XP_020920078.1 (atypical kinase COQ8A, mitochondrial) in Sus scrofa

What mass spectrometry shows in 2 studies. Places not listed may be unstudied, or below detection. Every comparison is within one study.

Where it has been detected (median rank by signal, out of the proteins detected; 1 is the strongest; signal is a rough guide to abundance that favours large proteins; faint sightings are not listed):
  skeletal muscle (thigh) | rank 230 of 1700 (1 study)
  skeletal muscle (upper arm) | rank 230 of 1600 (1 study)
  heart | rank 340 of 1300 (2 studies, 240 to 440)
  skeletal muscle | rank 430 of 1800 (2 studies, 200 to 650)
  biceps femoris muscle | rank 390 of 910 (1 study)
  triceps brachii muscle | rank 500 of 950 (1 study)

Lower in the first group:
  DMD exon 52 deletion vs wild type, younger than 1 week, in skeletal muscle of domestic pigs: 2.9-fold (n=4)
  DMD exon 52 deletion vs wild type, 4 months old, in skeletal muscle of domestic pigs: 1.6-fold (n=4)